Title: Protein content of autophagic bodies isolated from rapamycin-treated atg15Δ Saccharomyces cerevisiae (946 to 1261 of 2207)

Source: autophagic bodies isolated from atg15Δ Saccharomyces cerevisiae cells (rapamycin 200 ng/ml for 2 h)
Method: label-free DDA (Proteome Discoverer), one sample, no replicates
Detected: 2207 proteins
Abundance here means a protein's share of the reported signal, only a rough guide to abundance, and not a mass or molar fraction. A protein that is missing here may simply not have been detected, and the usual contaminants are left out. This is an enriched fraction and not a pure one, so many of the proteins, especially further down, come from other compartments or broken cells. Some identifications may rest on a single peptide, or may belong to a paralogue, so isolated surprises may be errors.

QCR6 (Cytochrome b-c1 complex subunit 6, mitochondrial) — 50 ppm, known location: mitochondrion
PYK2 (Pyruvate kinase 2) — 50 ppm
URA3 (Orotidine 5'-phosphate decarboxylase) — 50 ppm
AIM41 (Altered inheritance of mitochondria protein 41, mitochondrial) — 50 ppm, known location: mitochondrion
ALG12 (Dol-P-Man:Man(7)GlcNAc(2)-PP-Dol alpha-1,6-mannosyltransferase) — 49 ppm, known location: endoplasmic reticulum
GLY1 (Low specificity L-threonine aldolase) — 49 ppm
SNQ2 (Protein SNQ2) — 49 ppm, known location: membrane
RPP1B (Large ribosomal subunit protein P1B) — 49 ppm, known location: cytoplasm
TMT1 (Trans-aconitate 3-methyltransferase) — 49 ppm, known location: cytoplasm
CLC1 (Clathrin light chain) — 48 ppm, known location: cytoplasmic vesicle membrane and membrane
DOP1 (Protein DOP1) — 48 ppm, known location: Golgi
NUP145 (Nucleoporin NUP145) — 48 ppm, known location: nucleus and nuclear pore complex
MRP4 (Small ribosomal subunit protein uS2m) — 48 ppm, known location: mitochondrion
GPM2 (Phosphoglycerate mutase 2) — 48 ppm, known location: cytoplasm
CAF20 (Cap-associated protein CAF20) — 48 ppm, known location: cytoplasm
LIP1 (Ceramide synthase subunit LIP1) — 48 ppm, known location: endoplasmic reticulum
DBP5 (ATP-dependent RNA helicase DBP5) — 47 ppm, known location: cytoplasm and nucleus
SRV2 (Adenylyl cyclase-associated protein) — 47 ppm, known location: cytoplasm and cytoskeleton
CAP1 (F-actin-capping protein subunit alpha) — 47 ppm, known location: cytoplasm and cytoskeleton
DPP1 (Diacylglycerol pyrophosphate phosphatase 1) — 47 ppm, known location: vacuole
YIP3 (Prenylated Rab acceptor 1) — 47 ppm, known location: Golgi and peroxisome
UBC4 (Ubiquitin-conjugating enzyme E2 4) — 46 ppm
TIM11 (ATP synthase subunit e, mitochondrial) — 46 ppm, known location: mitochondrion
COX5A (Cytochrome c oxidase subunit 5A, mitochondrial) — 46 ppm, known location: mitochondrion
SUR7 (Protein SUR7) — 46 ppm, known location: cell membrane
MSS116 (ATP-dependent RNA helicase MSS116, mitochondrial) — 46 ppm, known location: mitochondrion
ERV14 (ER-derived vesicles protein ERV14) — 46 ppm, known location: endoplasmic reticulum and Golgi
DTD1 (D-aminoacyl-tRNA deacylase) — 46 ppm, known location: cytoplasm
SEC62 (Translocation protein SEC62) — 46 ppm, known location: endoplasmic reticulum
ATG27 (Autophagy-related protein 27) — 46 ppm, known location: cytoplasmic vesicle membrane and Golgi
RPB2 (DNA-directed RNA polymerase II subunit RPB2) — 45 ppm, known location: nucleus
CKA2 (Casein kinase II subunit alpha') — 45 ppm
ARC40 (Actin-related protein 2/3 complex subunit 1) — 45 ppm, known location: cytoplasm and cytoskeleton
CMP2 (Serine/threonine-protein phosphatase 2B catalytic subunit A2) — 45 ppm
PIC2 (Mitochondrial phosphate carrier protein 2) — 45 ppm, known location: mitochondrion
RDL2 (Thiosulfate sulfurtransferase RDL2, mitochondrial) — 45 ppm, known location: mitochondrion
FUR1 (Uracil phosphoribosyltransferase) — 45 ppm
DOA1 (Protein DOA1) — 44 ppm, known location: nucleus and cytoplasm
PET10 (Protein PET10) — 44 ppm, known location: lipid droplet and membrane
ATP18 (ATP synthase subunit J, mitochondrial) — 44 ppm, known location: mitochondrion
SRY1 (L-threo-3-hydroxyaspartate ammonia-lyase) — 44 ppm
RCK2 (Serine/threonine-protein kinase RCK2) — 44 ppm, known location: cytoplasm
GCN20 (Protein GCN20) — 44 ppm
RNR3 (Ribonucleoside-diphosphate reductase large chain 2) — 44 ppm, known location: cytoplasm
UBC5 (Ubiquitin-conjugating enzyme E2-16 kDa) — 44 ppm
ULS1 (ATP-dependent helicase ULS1) — 43 ppm, known location: nucleus
SQT1 (Ribosome assembly protein SQT1) — 43 ppm
YPR148C (Uncharacterized protein YPR148C) — 43 ppm, known location: cytoplasm
MET16 (Phosphoadenosine phosphosulfate reductase) — 43 ppm
RTG2 (Retrograde regulation protein 2) — 43 ppm
MAS2 (Mitochondrial-processing peptidase subunit alpha) — 43 ppm, known location: mitochondrion
CDC53 (Cell division control protein 53) — 42 ppm, known location: cytoplasm and nucleus
TIM23 (Mitochondrial import inner membrane translocase subunit TIM23) — 42 ppm, known location: mitochondrion
VMA9 (V-type proton ATPase subunit e) — 42 ppm, known location: vacuole
RPE1 (Ribulose-phosphate 3-epimerase) — 42 ppm, known location: cytoplasm
TIM13 (Mitochondrial import inner membrane translocase subunit TIM13) — 42 ppm, known location: mitochondrion
PTC3 (Protein phosphatase 2C homolog 3) — 42 ppm, known location: cytoplasm and nucleus
SDS24 (Protein SDS24) — 41 ppm, known location: cytoplasm
PRE2 (Proteasome subunit beta type-5) — 41 ppm, known location: cytoplasm and nucleus
NNR2 (ATP-dependent (S)-NAD(P)H-hydrate dehydratase) — 41 ppm, known location: cytoplasm
ERP2 (Protein ERP2) — 41 ppm, known location: endoplasmic reticulum
GLO2 (Hydroxyacylglutathione hydrolase, cytoplasmic isozyme) — 41 ppm, known location: cytoplasm
MPD1 (Protein disulfide-isomerase MPD1) — 41 ppm, known location: endoplasmic reticulum
LHS1 (Heat shock protein 70 homolog LHS1) — 41 ppm, known location: endoplasmic reticulum
RHO3 (GTP-binding protein RHO3) — 40 ppm, known location: cell membrane
EMC5 (ER membrane protein complex subunit 5) — 40 ppm, known location: endoplasmic reticulum
DSK2 (Ubiquitin domain-containing protein DSK2) — 40 ppm, known location: nucleus
YGR266W (Uncharacterized protein YGR266W) — 40 ppm
OST1 (Dolichyl-diphosphooligosaccharide--protein glycosyltransferase subunit 1) — 40 ppm, known location: endoplasmic reticulum
MYO2 (Myosin-2) — 39 ppm, known location: bud neck and bud tip
KRE2 (Glycolipid 2-alpha-mannosyltransferase) — 39 ppm, known location: Golgi
SYP1 (Suppressor of yeast profilin deletion) — 39 ppm, known location: bud neck
GPD2 (Glycerol-3-phosphate dehydrogenase [NAD(+)] 2, mitochondrial) — 39 ppm, known location: cytoplasm and mitochondrion
SFM1 (Protein arginine N-methyltransferase SFM1) — 39 ppm, known location: cytoplasm
SBH2 (Protein transport protein SBH2) — 39 ppm, known location: endoplasmic reticulum
TDA10 (Probable ATP-dependent kinase TDA10) — 39 ppm, known location: cytoplasm and nucleus
RPT3 (26S proteasome regulatory subunit 6B homolog) — 39 ppm, known location: cytoplasm and nucleus
PDS5 (Sister chromatid cohesion protein PDS5) — 39 ppm, known location: nucleus
HSP30 (30 kDa heat shock protein) — 38 ppm, known location: membrane
YER156C (MYG1 protein YER156C) — 38 ppm
HXT4 (Low-affinity glucose transporter HXT4) — 38 ppm, known location: cell membrane
SUB2 (ATP-dependent RNA helicase SUB2) — 38 ppm, known location: nucleus
CAJ1 (Protein CAJ1) — 38 ppm
MDL2 (ATP-dependent permease MDL2, mitochondrial) — 38 ppm, known location: mitochondrion
PGC1 (Phosphatidylglycerol phospholipase C) — 38 ppm, known location: mitochondrion and lipid droplet
MNN9 (Mannan polymerase complexes subunit MNN9) — 38 ppm, known location: endoplasmic reticulum and Golgi
SPC2 (Signal peptidase complex subunit 2) — 38 ppm, known location: endoplasmic reticulum
AVT7 (Vacuolar amino acid transporter 7) — 38 ppm, known location: vacuole
LSB3 (LAS seventeen-binding protein 3) — 38 ppm, known location: cytoplasm
TFS1 (Carboxypeptidase Y inhibitor) — 38 ppm, known location: cytoplasm
FCY1 (Cytosine deaminase) — 37 ppm, known location: cytoplasm and nucleus
YML6 (Large ribosomal subunit protein uL4m) — 37 ppm, known location: mitochondrion
RIB5 (Riboflavin synthase) — 37 ppm
BDF1 (Bromodomain-containing factor 1) — 36 ppm, known location: nucleus
EIS1 (Eisosome protein 1) — 36 ppm, known location: cytoplasmic granule and cell membrane
APD1 (Actin patches distal protein 1) — 36 ppm, known location: cytoplasm and nucleus
RPB4 (DNA-directed RNA polymerase II subunit RPB4) — 36 ppm, known location: nucleus and cytoplasm
GDH2 (NAD-specific glutamate dehydrogenase) — 36 ppm
APT1 (Adenine phosphoribosyltransferase 1) — 36 ppm, known location: cytoplasm and nucleus
SWP1 (Dolichyl-diphosphooligosaccharide--protein glycosyltransferase subunit SWP1) — 36 ppm, known location: endoplasmic reticulum
AIM36 (Altered inheritance of mitochondria protein 36, mitochondrial) — 36 ppm, known location: mitochondrion
PMC1 (Calcium-transporting ATPase 2) — 36 ppm, known location: vacuole
PHO85 (Cyclin-dependent protein kinase PHO85) — 36 ppm, known location: cytoplasm and nucleus
HEM13 (Oxygen-dependent coproporphyrinogen-III oxidase) — 36 ppm, known location: cytoplasm
ATG33 (Autophagy-related protein 33) — 35 ppm, known location: mitochondrion
YSA1 (ADP-ribose pyrophosphatase) — 35 ppm
YTM1 (Ribosome biogenesis protein YTM1) — 35 ppm, known location: nucleus and nucleolus
FSH1 (Family of serine hydrolases 1) — 35 ppm, known location: cytoplasm and nucleus
ATP12 (Protein ATP12, mitochondrial) — 35 ppm, known location: mitochondrion
MET13 (Methylenetetrahydrofolate reductase 2) — 35 ppm
PEX14 (Peroxisomal membrane protein PEX14) — 35 ppm, known location: peroxisome
ALG9 (Alpha-1,2-mannosyltransferase ALG9) — 35 ppm, known location: endoplasmic reticulum
ARC19 (Actin-related protein 2/3 complex subunit 4) — 34 ppm, known location: cytoplasm and cytoskeleton
ERG3 (Delta(7)-sterol 5(6)-desaturase ERG3) — 34 ppm, known location: endoplasmic reticulum
ERG5 (C-22 sterol desaturase ERG5) — 34 ppm, known location: endoplasmic reticulum
ADH5 (Alcohol dehydrogenase 5) — 34 ppm, known location: cytoplasm
TRP4 (Anthranilate phosphoribosyltransferase) — 34 ppm
TRX3 (Thioredoxin-3, mitochondrial) — 34 ppm, known location: mitochondrion
RHO5 (GTP-binding protein RHO5) — 34 ppm, known location: membrane and mitochondrion
YDL144C (Uncharacterized protein YDL144C) — 34 ppm, known location: cytoplasm and nucleus
YPR170W-B (V-type proton ATPase subunit f) — 34 ppm, known location: endoplasmic reticulum and vacuole
RKI1 (Ribose-5-phosphate isomerase) — 33 ppm
YKL100C (Probable intramembrane protease YKL100C) — 33 ppm, known location: membrane and endoplasmic reticulum
HEF3 (Elongation factor 3B) — 33 ppm, known location: cytoplasm
SNF4 (5'-AMP-activated protein kinase subunit gamma) — 33 ppm, known location: nucleus and cytoplasm
RTC3 (Restriction of telomere capping protein 3) — 33 ppm, known location: cytoplasm and nucleus
RPP1A (Large ribosomal subunit protein P1A) — 33 ppm, known location: cytoplasm
BCP1 (Protein BCP1) — 33 ppm, known location: cytoplasm and nucleus
AAP1 (Alanine/arginine aminopeptidase) — 33 ppm
PSE1 (Importin subunit beta-3) — 33 ppm, known location: cytoplasm and nucleus
FAR8 (Factor arrest protein 8) — 33 ppm, known location: cytoplasm and endoplasmic reticulum
GTO1 (Glutathione S-transferase omega-like 1) — 32 ppm, known location: peroxisome
SDH3 (Succinate dehydrogenase [ubiquinone] cytochrome b subunit, mitochondrial) — 32 ppm, known location: mitochondrion
NOP58 (Nucleolar protein 58) — 32 ppm, known location: nucleus and nucleolus
ERV46 (ER-derived vesicles protein ERV46) — 32 ppm, known location: endoplasmic reticulum and Golgi
PNP1 (Purine nucleoside phosphorylase) — 32 ppm
QCR8 (Cytochrome b-c1 complex subunit 8, mitochondrial) — 32 ppm, known location: mitochondrion
SUC2 (Invertase 2) — 32 ppm, known location: cytoplasm and secreted
PDR12 (ATP-dependent permease PDR12) — 32 ppm, known location: cell membrane
TIF6 (Eukaryotic translation initiation factor 6) — 32 ppm, known location: cytoplasm and nucleus
RPB11 (DNA-directed RNA polymerase II subunit RPB11) — 32 ppm, known location: nucleus
NTH2 (Probable trehalase) — 32 ppm
FMP42 (Protein FMP42) — 31 ppm, known location: vacuole
YML079W (Uncharacterized protein YML079W) — 31 ppm
FOL2 (GTP cyclohydrolase 1) — 31 ppm
UBP6 (Ubiquitin carboxyl-terminal hydrolase 6) — 31 ppm
GCS1 (ADP-ribosylation factor GTPase-activating protein GCS1) — 31 ppm, known location: cytoplasm and mitochondrion
IMD4 (Inosine-5'-monophosphate dehydrogenase 4) — 31 ppm, known location: cytoplasm
NMA1 (Nicotinamide/nicotinic acid mononucleotide adenylyltransferase 1) — 31 ppm, known location: cytoplasm and nucleus
NAS6 (Probable 26S proteasome regulatory subunit p28) — 31 ppm
CYM1 (Presequence protease, mitochondrial) — 31 ppm, known location: mitochondrion
YME1 (Mitochondrial inner membrane i-AAA protease supercomplex subunit YME1) — 31 ppm, known location: mitochondrion
BNA5 (Kynureninase) — 31 ppm, known location: cytoplasm and nucleus
RVB2 (RuvB-like protein 2) — 31 ppm, known location: nucleus and nucleoplasm
MMS2 (Ubiquitin-conjugating enzyme variant MMS2) — 30 ppm
QRI1 (UDP-N-acetylglucosamine pyrophosphorylase) — 30 ppm, known location: cytoplasm
NMD3 (60S ribosomal export protein NMD3) — 30 ppm, known location: cytoplasm and nucleus
PDC6 (Pyruvate decarboxylase isozyme 3) — 30 ppm, known location: cytoplasm
HEM2 (Delta-aminolevulinic acid dehydratase) — 30 ppm
ARE2 (Sterol O-acyltransferase 2) — 30 ppm, known location: endoplasmic reticulum
COX4 (Cytochrome c oxidase subunit 4, mitochondrial) — 30 ppm, known location: mitochondrion
MNN1 (Alpha-1,3-mannosyltransferase MNN1) — 30 ppm, known location: Golgi
YRA1 (RNA annealing protein YRA1) — 30 ppm, known location: nucleus
SED4 (Putative guanine nucleotide-exchange factor SED4) — 30 ppm, known location: endoplasmic reticulum and Golgi
LEU9 (2-isopropylmalate synthase 2, mitochondrial) — 30 ppm, known location: mitochondrion
YHB1 (Flavohemoprotein) — 30 ppm, known location: cytoplasm
MRPL3 (Large ribosomal subunit protein mL44) — 30 ppm, known location: mitochondrion
VCX1 (Vacuolar calcium ion transporter) — 30 ppm, known location: vacuole
CDC55 (Protein phosphatase PP2A regulatory subunit B) — 30 ppm
MRPL15 (Large ribosomal subunit protein mL57) — 30 ppm, known location: mitochondrion
GSH2 (Glutathione synthetase GSH2) — 29 ppm
CBP3 (Protein CBP3, mitochondrial) — 29 ppm, known location: mitochondrion
AIM2 (Protein AIM2) — 29 ppm, known location: cytoplasm
GPX2 (Glutathione peroxidase-like peroxiredoxin 2) — 29 ppm, known location: cytoplasm and nucleus
TPK2 (cAMP-dependent protein kinase type 2) — 29 ppm
GLC3 (1,4-alpha-glucan-branching enzyme) — 29 ppm, known location: cytoplasm
GLO3 (ADP-ribosylation factor GTPase-activating protein GLO3) — 29 ppm, known location: Golgi
RPL14B (Large ribosomal subunit protein eL14B) — 28 ppm, known location: cytoplasm
MSC6 (Meiotic sister-chromatid recombination protein 6, mitochondrial) — 28 ppm, known location: mitochondrion
MCK1 (Protein kinase MCK1) — 28 ppm
SLM1 (Phosphatidylinositol 4,5-bisphosphate-binding protein SLM1) — 28 ppm, known location: cell membrane
RTS1 (Serine/threonine-protein phosphatase 2A 56 kDa regulatory subunit delta isoform) — 28 ppm, known location: cytoplasm and nucleus
SNL1 (HSP70 co-chaperone SNL1) — 28 ppm, known location: endoplasmic reticulum and nucleus
CUE5 (Ubiquitin-binding protein CUE5) — 28 ppm, known location: cytoplasm
MDL1 (ATP-dependent permease MDL1, mitochondrial) — 28 ppm, known location: mitochondrion
MHP1 (MAP-homologous protein 1) — 28 ppm, known location: cytoplasm and cytoskeleton
MIC10 (MICOS complex subunit MIC10) — 28 ppm, known location: mitochondrion
SUI1 (Eukaryotic translation initiation factor eIF-1) — 28 ppm
APM4 (AP-2 complex subunit mu) — 28 ppm, known location: membrane and clathrin-coated pit
TIM9 (Mitochondrial import inner membrane translocase subunit TIM9) — 28 ppm, known location: mitochondrion
PDH1 (Probable 2-methylcitrate dehydratase) — 28 ppm
GGA2 (ADP-ribosylation factor-binding protein GGA2) — 28 ppm, known location: Golgi
DID4 (DOA4-independent degradation protein 4) — 27 ppm, known location: cytoplasm and endosome membrane
TDA3 (Putative oxidoreductase TDA3) — 27 ppm, known location: cytoplasm and late endosome
YIP5 (Protein YIP5) — 27 ppm, known location: membrane
FMP45 (SUR7 family protein FMP45) — 27 ppm, known location: cell membrane
PAM17 (Presequence translocated-associated motor subunit PAM17, mitochondrial) — 27 ppm, known location: mitochondrion
ATG8 (Autophagy-related protein 8) — 27 ppm, known location: cytoplasmic vesicle and cvt vesicle membrane
DNM1 (Dynamin-related protein DNM1) — 27 ppm, known location: mitochondrion
PEX25 (Peroxisomal membrane protein PEX25) — 27 ppm, known location: peroxisome
CKI1 (Choline kinase) — 26 ppm, known location: cytoplasm
NOP13 (Nucleolar protein 13) — 26 ppm, known location: nucleus and nucleolus
YHR112C (Uncharacterized trans-sulfuration enzyme YHR112C) — 26 ppm
PHO91 (Low-affinity phosphate transporter PHO91) — 26 ppm, known location: vacuole
RER1 (Protein RER1) — 26 ppm, known location: Golgi
FPR3 (Peptidyl-prolyl cis-trans isomerase) — 26 ppm, known location: nucleus and nucleolus
TUB2 (Tubulin beta chain) — 26 ppm, known location: cytoplasm and cytoskeleton
CDC12 (Cell division control protein 12) — 26 ppm, known location: membrane and bud neck
COX13 (Cytochrome c oxidase subunit 13, mitochondrial) — 26 ppm, known location: mitochondrion
FMP27 (Protein FMP27, mitochondrial) — 26 ppm, known location: cell membrane and endoplasmic reticulum
PAN1 (Actin cytoskeleton-regulatory complex protein PAN1) — 26 ppm, known location: cell membrane and endosome membrane
CYC3 (Holocytochrome-c synthase) — 26 ppm, known location: mitochondrion
SOP4 (Protein SOP4) — 26 ppm, known location: endoplasmic reticulum
SRP68 (Signal recognition particle subunit SRP68) — 25 ppm, known location: cytoplasm and nucleus
HOS3 (Histone deacetylase HOS3) — 25 ppm, known location: nucleus
ATP11 (Protein ATP11, mitochondrial) — 25 ppm, known location: mitochondrion
MPD2 (Protein disulfide isomerase MPD2) — 25 ppm, known location: endoplasmic reticulum
ERG4 (Delta(24(24(1)))-sterol reductase ERG4) — 25 ppm, known location: endoplasmic reticulum
ENA1 (Sodium/potassium exporting P-type ATPase 1) — 25 ppm, known location: cell membrane
EFM5 (Protein-lysine N-methyltransferase EFM5) — 24 ppm, known location: cytoplasm
MRPL28 (Large ribosomal subunit protein mL40) — 24 ppm, known location: mitochondrion
RRP5 (rRNA biogenesis protein RRP5) — 24 ppm, known location: nucleus and nucleolus
ORM2 (Protein ORM2) — 24 ppm, known location: endoplasmic reticulum
AGC1 (Mitochondrial aspartate-glutamate transporter AGC1) — 24 ppm, known location: mitochondrion
MRPL17 (Large ribosomal subunit protein mL46) — 24 ppm, known location: mitochondrion
ERG29 (Ergosterol biosynthesis protein 29) — 24 ppm, known location: endoplasmic reticulum
ASP3-1 (L-asparaginase 2-1) — 24 ppm, known location: secreted and periplasm
RPN13 (26S proteasome regulatory subunit RPN13) — 24 ppm, known location: cytoplasm and nucleus
CSC1 (Calcium permeable stress-gated cation channel 1) — 24 ppm, known location: membrane
GLO1 (Glyoxalase I) — 24 ppm
ARC35 (Actin-related protein 2/3 complex subunit 2) — 24 ppm, known location: cytoplasm and cytoskeleton
RPL37B (Large ribosomal subunit protein eL37B) — 24 ppm, known location: cytoplasm
EMC4 (ER membrane protein complex subunit 4) — 24 ppm, known location: endoplasmic reticulum
COQ9 (Ubiquinone biosynthesis protein COQ9, mitochondrial) — 24 ppm, known location: mitochondrion
KRE33 (RNA cytidine acetyltransferase) — 24 ppm, known location: nucleus and nucleolus
RCF2 (Respiratory supercomplex factor 2, mitochondrial) — 24 ppm, known location: mitochondrion
APL5 (AP-3 complex subunit delta) — 24 ppm, known location: Golgi and cytoplasmic vesicle
PFF1 (Vacuolar membrane protease) — 23 ppm, known location: vacuole
SEC72 (Translocation protein SEC72) — 23 ppm, known location: cytoplasm
ERG12 (Mevalonate kinase) — 23 ppm, known location: cytoplasm and cytosol
HOC1 (Putative glycosyltransferase HOC1) — 23 ppm, known location: Golgi
CSE1 (Importin alpha re-exporter) — 23 ppm, known location: cytoplasm and nucleus
ENA2 (Sodium/potassium exporting P-type ATPase 2) — 23 ppm, known location: cell membrane
ENA5 (Sodium/potassium exporting P-type ATPase 5) — 23 ppm, known location: cell membrane
GET1 (Golgi to ER traffic protein 1) — 23 ppm, known location: endoplasmic reticulum and Golgi
MRP51 (Small ribosomal subunit protein bS1m) — 23 ppm, known location: mitochondrion
MEU1 (S-methyl-5'-thioadenosine phosphorylase) — 23 ppm, known location: cytoplasm and nucleus
ODC1 (Mitochondrial 2-oxodicarboxylate carrier 1) — 23 ppm, known location: mitochondrion
SPC3 (Signal peptidase complex subunit 3) — 23 ppm, known location: endoplasmic reticulum
PCK1 (Phosphoenolpyruvate carboxykinase (ATP)) — 23 ppm
SXM1 (Importin beta SMX1) — 23 ppm, known location: cytoplasm and nucleus
GDB1 (Glycogen debranching enzyme) — 23 ppm, known location: mitochondrion and cytoplasm
UBP1 (Ubiquitin carboxyl-terminal hydrolase 1) — 23 ppm
IML2 (Inclusion body clearance protein IML2) — 23 ppm, known location: cytoplasm and nucleus
FET5 (Iron transport multicopper oxidase FET5) — 23 ppm, known location: cell membrane
NQM1 (Transaldolase NQM1) — 23 ppm
RPL31B (Large ribosomal subunit protein eL31B) — 22 ppm, known location: cytoplasm
HBT1 (Protein HBT1) — 22 ppm, known location: cytoplasm
TCD2 (tRNA threonylcarbamoyladenosine dehydratase 2) — 22 ppm, known location: mitochondrion
ISU1 (Iron sulfur cluster assembly protein 1, mitochondrial) — 22 ppm, known location: mitochondrion
SHE4 (SWI5-dependent HO expression protein 4) — 22 ppm, known location: cytoplasm
YFR006W (Uncharacterized peptidase YFR006W) — 22 ppm, known location: membrane
GSH1 (Glutamate--cysteine ligase) — 22 ppm
PBR1 (Uncharacterized oxidoreductase YNL181W) — 22 ppm, known location: endoplasmic reticulum
RAS2 (Ras-like protein 2) — 22 ppm, known location: cell membrane
ALG2 (Alpha-1,3/1,6-mannosyltransferase ALG2) — 22 ppm, known location: endoplasmic reticulum
DUS4 (tRNA-dihydrouridine(20a/20b) synthase [NAD(P)+]) — 22 ppm
PSG1 (PMA1 stabilization in the Golgi protein 1) — 22 ppm, known location: Golgi and cytoplasmic vesicle
NTE1 (Lysophospholipase NTE1) — 22 ppm, known location: endoplasmic reticulum and lipid droplet
INP53 (Polyphosphatidylinositol phosphatase INP53) — 22 ppm, known location: cytoplasm
TIP41 (Type 2A phosphatase activator TIP41) — 22 ppm, known location: cytoplasm and nucleus
MSR1 (Arginine--tRNA ligase, mitochondrial) — 21 ppm, known location: mitochondrion
DSD1 (D-serine dehydratase) — 21 ppm
UGA2 (Succinate-semialdehyde dehydrogenase [NADP(+)]) — 21 ppm, known location: cytoplasm
NMA2 (Nicotinamide/nicotinic acid mononucleotide adenylyltransferase 2) — 21 ppm, known location: nucleus
ROT2 (Glucosidase 2 subunit alpha) — 21 ppm, known location: endoplasmic reticulum
PHM7 (Phosphate metabolism protein 7) — 21 ppm, known location: cell membrane
HRR25 (Casein kinase I homolog HRR25) — 21 ppm, known location: cytoplasm and nucleus
HEK2 (Heterogeneous nuclear rnp K-like protein 2) — 21 ppm, known location: cytoplasm and p-body
YJR096W (Uncharacterized oxidoreductase YJR096W) — 21 ppm
REE1 (Regulation of enolase protein 1) — 21 ppm, known location: cytoplasm
ICL1 (Isocitrate lyase) — 21 ppm, known location: cytoplasm and secreted
MRPL9 (Large ribosomal subunit protein uL3m) — 21 ppm, known location: mitochondrion
FCY2 (Purine-cytosine permease FCY2) — 21 ppm, known location: membrane
RPL24B (Large ribosomal subunit protein eL24B) — 21 ppm, known location: cytoplasm
RSC9 (Chromatin structure-remodeling complex subunit RSC9) — 21 ppm, known location: nucleus
UTP9 (U3 small nucleolar RNA-associated protein 9) — 21 ppm, known location: nucleus and nucleolus
YNL194C (Uncharacterized plasma membrane protein YNL194C) — 21 ppm, known location: cell membrane
NOP56 (Nucleolar protein 56) — 21 ppm, known location: nucleus and nucleolus
SSM4 (ERAD-associated E3 ubiquitin-protein ligase DOA10) — 21 ppm, known location: endoplasmic reticulum and nucleus
GEF1 (Anion/proton exchange transporter GEF1) — 21 ppm, known location: Golgi and endosome membrane
GPC1 (Glycerophosphocholine acyltransferase 1) — 21 ppm, known location: membrane
NUP157 (Nucleoporin NUP157) — 21 ppm, known location: nucleus and nuclear pore complex
SOL2 (6-phosphogluconolactonase-like protein 2) — 20 ppm, known location: cytoplasm
ERG1 (Squalene epoxidase ERG1) — 20 ppm, known location: microsome membrane and endoplasmic reticulum
MTL1 (Protein MTL1) — 20 ppm, known location: membrane
YOR283W (Broad-specificity phosphatase YOR283W) — 20 ppm, known location: cytoplasm and nucleus
SNU13 (13 kDa ribonucleoprotein-associated protein) — 20 ppm, known location: nucleus and nucleolus
VIP1 (Inositol hexakisphosphate and diphosphoinositol-pentakisphosphate kinase) — 20 ppm, known location: cytoplasm and cytoskeleton
MRP1 (Small ribosomal subunit protein mS43) — 20 ppm, known location: mitochondrion
COX1 (Cytochrome c oxidase subunit 1) — 20 ppm, known location: mitochondrion
PGA2 (Processing of GAS1 and ALP protein 2) — 20 ppm, known location: endoplasmic reticulum and nucleus
MRL1 (Mannose 6-phosphate receptor-like protein 1) — 20 ppm, known location: Golgi and endosome membrane
TMA22 (Translation machinery-associated protein 22) — 20 ppm, known location: cytoplasm
YBR285W (Putative uncharacterized protein YBR285W) — 20 ppm
YPR172W (Pyridoxamine 5'-phosphate oxidase homolog) — 20 ppm, known location: cytoplasm and nucleus
MDR1 (GTPase-activating protein GYP2) — 20 ppm, known location: cytoplasm
PRO1 (Glutamate 5-kinase) — 20 ppm, known location: cytoplasm
HRK1 (Serine/threonine-protein kinase HRK1) — 20 ppm, known location: cytoplasm
PHS1 (Very-long-chain (3R)-3-hydroxyacyl-CoA dehydratase PHS1) — 20 ppm, known location: endoplasmic reticulum and vacuole
YBL029C-A (UPF0768 protein YBL029C-A) — 20 ppm, known location: cell membrane
YHR045W (Putative uncharacterized protein YHR045W) — 20 ppm, known location: membrane
SKP1 (Suppressor of kinetochore protein 1) — 20 ppm, known location: cytoplasm and nucleus
DDI1 (DNA damage-inducible protein 1) — 19 ppm, known location: cytoplasm and cell membrane
NDE2 (External NADH-ubiquinone oxidoreductase 2, mitochondrial) — 19 ppm, known location: mitochondrion
ATP16 (ATP synthase subunit delta, mitochondrial) — 19 ppm, known location: mitochondrion